# A0A131Y0D6 putative enoyl-coa hydratase, partial in Ixodes ricinus

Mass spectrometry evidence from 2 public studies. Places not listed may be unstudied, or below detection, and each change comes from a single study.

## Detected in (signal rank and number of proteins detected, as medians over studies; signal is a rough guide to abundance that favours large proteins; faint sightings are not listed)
  midgut	no. 470 of 930 (2 studies, 460 to 480)

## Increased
  midgut of adult female Ixodes ricinus ticks; 1 day of feeding vs unfed: 1.8x (n=3)
  midgut of adult female Ixodes ricinus ticks; 3 days of feeding vs unfed: 3x (n=3)

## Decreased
  midgut of adult female Ixodes ricinus ticks; 6 days after detachment vs unfed: 1.9x (n=3)